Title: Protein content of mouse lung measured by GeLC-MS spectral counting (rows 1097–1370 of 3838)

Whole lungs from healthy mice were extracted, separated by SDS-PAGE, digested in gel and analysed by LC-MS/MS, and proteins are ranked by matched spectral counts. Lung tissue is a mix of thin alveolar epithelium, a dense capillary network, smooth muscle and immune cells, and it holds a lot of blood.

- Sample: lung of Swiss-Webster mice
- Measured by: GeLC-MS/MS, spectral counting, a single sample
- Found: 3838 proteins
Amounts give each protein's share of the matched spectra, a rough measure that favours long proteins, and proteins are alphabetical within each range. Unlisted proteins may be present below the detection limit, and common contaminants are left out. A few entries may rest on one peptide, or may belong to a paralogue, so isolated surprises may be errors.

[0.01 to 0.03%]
- 1810034K20Rik – Magnesium-dependent phosphatase 1
- 2310005E10Rik – aldo-keto reductase family 1, member B10
- 2610204M08Rik – Inverted formin-2
- 2700060E02Rik – UPF0568 protein C14orf166 homolog
- Abcf1 – ATP-binding cassette sub-family F member 1
- Abhd14b – Putative protein-lysine deacylase ABHD14B
- Acad9 – Complex I assembly factor ACAD9, mitochondrial
- Acadsb – Short/branched chain specific acyl-CoA dehydrogenase, mitochondrial
- Acot1 – Acyl-coenzyme A thioesterase 1
- Acot9 – Acyl-coenzyme A thioesterase 9, mitochondrial
- Acsl4 – Long-chain-fatty-acid--CoA ligase 4
- Acss2 – Acetyl-coenzyme A synthetase, cytoplasmic
- Adam10 – Disintegrin and metalloproteinase domain-containing protein 10
- Adss – Adenylosuccinate synthetase isozyme 2
- Adssl1 – Adenylosuccinate synthetase isozyme 1
- Afm – Afamin
- Ahcyl1 – S-adenosylhomocysteine hydrolase-like protein 1
- Aimp1 – Aminoacyl tRNA synthase complex-interacting multifunctional protein 1
- Akap9 – A-kinase anchor protein 9
- Ankrd13a – Ankyrin repeat domain-containing protein 13A
- Ankrd44 – Serine/threonine-protein phosphatase 6 regulatory ankyrin repeat subunit B
- Ap2m1 – AP-2 complex subunit mu
- Apex1 – DNA repair nuclease/redox regulator APEX1
- Apobec2 – C->U-editing enzyme APOBEC-2
- Apool – MICOS complex subunit Mic27
- App – Amyloid-beta precursor protein
- Appl1 – DCC-interacting protein 13-alpha
- Arf5 – ADP-ribosylation factor 5
- Arf6 – ADP-ribosylation factor 6
- Arfgef1 – Brefeldin A-inhibited guanine nucleotide-exchange protein 1
- Arhgap29 – Rho GTPase-activating protein 29
- Arpc3 – Actin-related protein 2/3 complex subunit 3
- Asah1 – Acid ceramidase
- Asph – Aspartyl/asparaginyl beta-hydroxylase
- Atg7 – Ubiquitin-like modifier-activating enzyme ATG7
- Atp6v1e1 – V-type proton ATPase subunit E 1
- Atxn10 – Ataxin-10
- Bax – Apoptosis regulator BAX
- Bin1 – Myc box-dependent-interacting protein 1
- C1qbp – Complement component 1 Q subcomponent-binding protein, mitochondrial
- Cacna2d1 – Voltage-dependent calcium channel subunit alpha-2/delta-1
- Cacybp – Calcyclin-binding protein
- Calcrl – Calcitonin gene-related peptide type 1 receptor
- Caprin1 – Caprin-1
- Capza1 – F-actin-capping protein subunit alpha-1
- Cars – Cysteinyl-tRNA synthetase, cytoplasmic
- Caskin2 – Caskin-2
- Cc2d1b – Coiled-coil and C2 domain-containing protein 1B
- Cd81 – CD81 antigen
- Cops6 – COP9 signalosome complex subunit 6
- Cops8 – COP9 signalosome complex subunit 8
- Cpne3 – Copine-3
- Cryab – Alpha-crystallin B chain
- Cryl1 – Lambda-crystallin homolog
- Csde1 – Cold shock domain-containing protein E1
- Ctps – CTP synthase 1
- Ctsa – Lysosomal protective protein
- Ctsz – Cathepsin Z
- Cttn – Src substrate cortactin
- Daam2 – Disheveled-associated activator of morphogenesis 2
- Ddah1 – N(G),N(G)-dimethylarginine dimethylaminohydrolase 1
- Dguok – Deoxyguanosine kinase, mitochondrial
- Dlst – Dihydrolipoyllysine-residue succinyltransferase component of 2-oxoglutarate dehydrogenase complex, mitochondrial
- Dnajb4 – DnaJ homolog subfamily B member 4
- Dopey2 – Protein dopey-2
- Efhd2 – EF-hand domain-containing protein D2
- Eftud2 – 116 kDa U5 small nuclear ribonucleoprotein component
- Eif4a2 – Eukaryotic initiation factor 4A-II
- Eif4g2 – Eukaryotic translation initiation factor 4 gamma 2
- Elmo1 – Engulfment and cell motility protein 1
- Eml1 – Echinoderm microtubule-associated protein-like 1
- Entpd1 – Ectonucleoside triphosphate diphosphohydrolase 1
- Epb4.1 – Protein 4.1
- Epb4.2 – Erythrocyte membrane protein band 4.2
- Erbb2ip – Protein LAP2
- Erp44 – Endoplasmic reticulum resident protein 44
- Etfdh – Electron transfer flavoprotein-ubiquinone oxidoreductase, mitochondrial
- Exoc2 – Exocyst complex component 2
- Fam40a – Protein FAM40A
- Fcho2 – F-BAR domain only protein 2
- Fdps – Farnesyl pyrophosphate synthase
- Fkbp2 – Peptidyl-prolyl cis-trans isomerase FKBP2
- Fkbp9 – Peptidyl-prolyl cis-trans isomerase FKBP9
- Fscn1 – Fascin
- Fyco1 – FYVE and coiled-coil domain-containing protein 1
- G3bp1 – Ras GTPase-activating protein-binding protein 1
- Gapvd1 – GTPase-activating protein and VPS9 domain-containing protein 1
- Gcc2 – GRIP and coiled-coil domain-containing protein 2
- Git1 – ARF GTPase-activating protein GIT1
- Glg1 – Golgi apparatus protein 1
- Glipr2 – Golgi-associated plant pathogenesis-related protein 1
- Glrx3 – Glutaredoxin-3
- Glt25d1 – Glycosyltransferase 25 family member 1
- Gm10321 – 60S ribosomal protein L9
- Got1 – Aspartate aminotransferase, cytoplasmic
- Grb2 – Growth factor receptor-bound protein 2
- Grhpr – Glyoxylate reductase/hydroxypyruvate reductase
- Gsk3b – Glycogen synthase kinase-3 beta
- Gspt1 – Eukaryotic peptide chain release factor GTP-binding subunit ERF3A
- Gsr – Glutathione reductase, mitochondrial
- Gstm5 – Glutathione S-transferase Mu 5
- Gstt3 – Glutathione S-transferase theta-3
- Gtf2i – General transcription factor II-I
- Guk1 – Guanylate kinase
- Hibch – 3-hydroxyisobutyryl-CoA hydrolase, mitochondrial
- Hmgb1l
- Hmox2 – Heme oxygenase 2
- Hnrnpul1 – Heterogeneous nuclear ribonucleoprotein U-like protein 1
- Hnrpll – Heterogeneous nuclear ribonucleoprotein L-like
- Hp – Haptoglobin
- Hras1
- Hspa1b – Heat shock 70 kDa protein 1B
- Iah1 – Isoamyl acetate-hydrolyzing esterase 1 homolog
- Icam2 – Intercellular adhesion molecule 2
- Idh3g – Isocitrate dehydrogenase [NAD] subunit gamma 1, mitochondrial
- Ifih1 – Interferon-induced helicase C domain-containing protein 1
- Igfbp7 – Insulin-like growth factor-binding protein 7
- Iigp1 – Interferon-inducible GTPase 1
- Impdh1 – Inosine-5'-monophosphate dehydrogenase 1
- Inpp5b – Type II inositol 1,4,5-trisphosphate 5-phosphatase
- IPI00108454 – 29 kDa protein
- Itgb2 – Integrin beta-2
- Itih3 – Inter-alpha-trypsin inhibitor heavy chain H3
- Kctd12 – BTB/POZ domain-containing protein KCTD12
- Kdelc2 – KDEL (Lys-Asp-Glu-Leu) containing 2 protein
- Klc4 – Kinesin light chain 4
- Kpna4 – Importin subunit alpha-3
- Krt8 – Keratin, type II cytoskeletal 8
- Lama2 – Laminin subunit alpha-2
- Lama5 – Laminin subunit alpha-5
- LOC100039355 – Rps16 protein
- LOC100044135 – APAF1-interacting protein
- LOC100044900 – SUMO-conjugating enzyme UBC9
- LOC100045999 – GTP-binding nuclear protein Ran
- LOC100046344 – Nucleoside diphosphate kinase A
- Lrrc59 – Leucine-rich repeat-containing protein 59
- Lyn – Tyrosine-protein kinase Lyn
- Manf – Mesencephalic astrocyte-derived neurotrophic factor
- Mcm2 – DNA replication licensing factor MCM2
- Me1 – NADP-dependent malic enzyme
- Metap2 – Methionine aminopeptidase 2
- Mgst1 – Microsomal glutathione S-transferase 1
- Mobkl1a – Mps one binder kinase activator-like 1A
- Mogs – Mannosyl-oligosaccharide glucosidase
- Mon2 – Protein MON2 homolog
- Mpp1 – 55 kDa erythrocyte membrane protein
- Mtap – S-methyl-5'-thioadenosine phosphorylase
- Mtch2 – Mitochondrial carrier homolog 2
- Mut – Methylmalonyl-CoA mutase, mitochondrial
- Myadm – Myeloid-associated differentiation marker
- Mybbp1a – Myb-binding protein 1A
- Myo9b – Unconventional myosin-IXb
- Naalad2 – N-acetylated-alpha-linked acidic dipeptidase 2
- Narg1 – NMDA receptor-regulated protein 1
- Ndufb10 – NADH dehydrogenase [ubiquinone] 1 beta subcomplex subunit 10
- Ndufb7 – NADH dehydrogenase [ubiquinone] 1 beta subcomplex subunit 7
- Ndufs2 – NADH dehydrogenase [ubiquinone] iron-sulfur protein 2, mitochondrial
- Ndufs3 – NADH dehydrogenase [ubiquinone] iron-sulfur protein 3, mitochondrial
- Npm1 – Nucleophosmin
- Npr1 – Atrial natriuretic peptide receptor 1
- Nqo2 – Ribosyldihydronicotinamide dehydrogenase [quinone]
- Nsfl1c – NSFL1 cofactor p47
- Nsun2 – RNA cytosine C(5)-methyltransferase NSUN2
- Nt5e – 5'-nucleotidase
- Ola1 – Obg-like ATPase 1
- Osbp – Oxysterol-binding protein 1
- Ostf1 – Osteoclast-stimulating factor 1
- Pa2g4 – Proliferation-associated protein 2G4
- Pacs1 – Phosphofurin acidic cluster sorting protein 1
- Pafah1b1 – Platelet-activating factor acetylhydrolase IB subunit beta
- Papss1 – Bifunctional 3'-phosphoadenosine 5'-phosphosulfate synthase 1
- Parp3 – Protein mono-ADP-ribosyltransferase PARP3
- Parvb – Beta-parvin
- Pccb – Propionyl-CoA carboxylase beta chain, mitochondrial
- Pcna – Proliferating cell nuclear antigen
- Pdgfrb – Platelet-derived growth factor receptor beta
- Pgp – Glycerol-3-phosphate phosphatase
- Plcd1 – 1-phosphatidylinositol 4,5-bisphosphate phosphodiesterase delta-1
- Plcg2 – 1-phosphatidylinositol 4,5-bisphosphate phosphodiesterase gamma-2
- Plxdc2 – Plexin domain-containing protein 2
- Plxnd1 – Plexin-D1
- Ppfibp1 – Liprin-beta-1
- Ppid – Peptidyl-prolyl cis-trans isomerase D
- Ppp1cb – Serine/threonine-protein phosphatase PP1-beta catalytic subunit
- Ppp1r14a – Protein phosphatase 1 regulatory subunit 14A
- Ppp1r7 – Protein phosphatase 1 regulatory subunit 7
- Ppp2r1b – Serine/threonine-protein phosphatase 2A 65 kDa regulatory subunit A beta isoform
- Ppp2r4 – Serine/threonine-protein phosphatase 2A regulatory subunit B'
- Prelp – Prolargin
- Prkaca – cAMP-dependent protein kinase catalytic subunit alpha
- Prmt1 – Protein arginine N-methyltransferase 1
- Psma3 – Proteasome subunit alpha type-3
- Psma7 – Proteasome subunit alpha type-7
- Psmb3 – Proteasome subunit beta type-3
- Psmb6 – Proteasome subunit beta type-6
- Psme4 – Proteasome activator complex subunit 4
- Ptgr2 – Prostaglandin reductase 2
- Ptpn6 – Tyrosine-protein phosphatase non-receptor type 6
- Ptpra – Receptor-type tyrosine-protein phosphatase alpha
- Ptprg – Receptor-type tyrosine-protein phosphatase gamma
- Ptprm – Receptor-type tyrosine-protein phosphatase mu
- Qsox1 – Sulfhydryl oxidase 1
- Rab18 – Ras-related protein Rab-18
- Rab21 – Ras-related protein Rab-21
- Rab3gap1 – Rab3 GTPase-activating protein catalytic subunit
- Radil – Ras-associating and dilute domain-containing protein
- Ranbp2 – E3 SUMO-protein ligase RanBP2
- Rasa1 – RAS p21 protein activator 1
- Rbbp9 – Serine hydrolase RBBP9
- Reep5 – Receptor expression-enhancing protein 5
- Rnf160 – RING finger protein 160
- Rpl10a – Large ribosomal subunit protein uL1
- Rpl12 – Large ribosomal subunit protein uL11
- Rpl13a – Large ribosomal subunit protein uL13
- Rpl18 – Large ribosomal subunit protein eL18
- Rpl8 – Large ribosomal subunit protein uL2
- Rplp1 – Large ribosomal subunit protein P1
- Rps14 – Small ribosomal subunit protein uS11
- Rps15 – Small ribosomal subunit protein uS19
- Rps19 – Small ribosomal subunit protein eS19
- Rps23 – Small ribosomal subunit protein uS12
- Rps5 – Small ribosomal subunit protein uS7
- S100a11 – Protein S100-A11
- Samd9l – Sterile alpha motif domain-containing protein 9-like
- Scarb2 – Lysosome membrane protein 2
- Scfd1 – Sec1 family domain-containing protein 1
- Sec23b – Protein transport protein Sec23B
- Sec24a – Protein transport protein Sec24A
- Sec24d – SEC24 related gene family, member D
- Sept11 – Septin-11
- Sept4 – Septin-4
- Serping1 – Plasma protease C1 inhibitor
- Set – Protein SET
- Shank3 – SH3 and multiple ankyrin repeat domains protein 3
- Snx1 – Sorting nexin-1
- Snx12 – Sorting nexin-12
- Snx3 – Sorting nexin-3
- Sord – Sorbitol dehydrogenase
- Srp68 – Signal recognition particle subunit SRP68
- St13 – Hsc70-interacting protein
- Steap3 – Metalloreductase STEAP3
- Strn – Striatin
- Strn3 – Striatin-3
- Stt3a – Dolichyl-diphosphooligosaccharide--protein glycosyltransferase subunit STT3A
- Stx12 – Syntaxin-12
- Stx7 – Syntaxin-7
- Stxbp2 – Syntaxin-binding protein 2
- Suclg2 – Succinate--CoA ligase [GDP-forming] subunit beta, mitochondrial
- Surf4 – Surfeit locus protein 4
- Syne1 – Nesprin-1
- Sypl – Synaptophysin-like protein 1
- Tap1 – Antigen peptide transporter 1
- Tbc1d1 – TBC1 domain family member 1
- Tbca – Tubulin-specific chaperone A
- Tmpo – Lamina-associated polypeptide 2, isoforms alpha/zeta
- Tnpo2 – Transportin-2
- Tpd52l2 – Tumor protein D54
- Trip10 – Cdc42-interacting protein 4
- Tsn – Translin
- Tspan8 – Tetraspanin-8
- Twf1 – Twinfilin-1
- Twf2 – Twinfilin-2
- Txnl1 – Thioredoxin-like protein 1
- Txnrd1 – Thioredoxin reductase 1, cytoplasmic
- Ube2k – Ubiquitin-conjugating enzyme E2 K
- Ube2n – Ubiquitin-conjugating enzyme E2 N
- Uqcrfs1 – Cytochrome b-c1 complex subunit Rieske, mitochondrial
- Usp14 – Ubiquitin carboxyl-terminal hydrolase 14
- Usp15 – Ubiquitin carboxyl-terminal hydrolase 15
- Usp8 – Ubiquitin carboxyl-terminal hydrolase 8
- Vapb – Vesicle-associated membrane protein-associated protein B
- Vcpip1 – Deubiquitinating protein VCPIP1
- Vps29 – Vacuolar protein sorting-associated protein 29
- Vsnl1 – Visinin-like protein 1